Uncharacterized protein (PF3D7_1149400), Plasmodium falciparum

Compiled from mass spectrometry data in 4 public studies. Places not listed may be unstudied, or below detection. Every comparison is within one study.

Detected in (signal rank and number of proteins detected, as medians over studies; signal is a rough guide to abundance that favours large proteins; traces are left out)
- asexual blood stage (Plasmodium falciparum with Homo sapiens) | no. 380 of 5900 (1 study)
- cultured cells | no. 670 of 3800 (2 studies, 260 to 1100)
- gametocytes | no. 930 of 4300 (1 study)
- cultured cells (Plasmodium falciparum with Homo sapiens) | no. 1500 of 2500 (1 study)

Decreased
- DPL deletion vs wild type, day 6 — Plasmodium falciparum IGP2 gametocytes in cultured human red blood cells — 1.8-fold (n=4)
- DPL deletion vs wild type, day 9 — Plasmodium falciparum IGP2 gametocytes in cultured human red blood cells — 2.2-fold (n=4)
- DPL deletion vs wild type, day 12 — Plasmodium falciparum IGP2 gametocytes in cultured human red blood cells — 1.7-fold (n=4)